Title: Rattus norvegicus Mt-nd3 – NADH-ubiquinone oxidoreductase chain 3

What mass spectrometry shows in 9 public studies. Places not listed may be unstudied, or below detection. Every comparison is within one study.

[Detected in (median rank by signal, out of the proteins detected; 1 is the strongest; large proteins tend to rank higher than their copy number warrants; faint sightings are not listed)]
- spinal cord  rank 770 of 3900 (2 studies, 130 to 1400)
- liver  rank 1600 of 2500 (3 studies, 970 to 1900)
- brain  rank 2700 of 5800 (2 studies, 1500 to 3900)
- hippocampus  rank 3900 of 8500 (2 studies, 2900 to 5000)

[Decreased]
- angiotumoroids of primary rat breast tumor cells co-cultured with adipose-derived microvascular fragments in low-attachment culture vs spheroids of primary rat breast tumor cells grown in low-attachment culture | angiotumoroid (tumor cells plus microvascular fragments) vs tumor cell spheroid | 3.1× (n=4)
- angiotumoroids of primary rat breast tumor cells co-cultured with adipose-derived microvascular fragments in low-attachment culture vs spheroids of rat adipose-derived microvascular fragments grown in low-attachment culture | angiotumoroid (tumor cells plus microvascular fragments) vs microvascular fragment spheroid | 2.1× (n=4)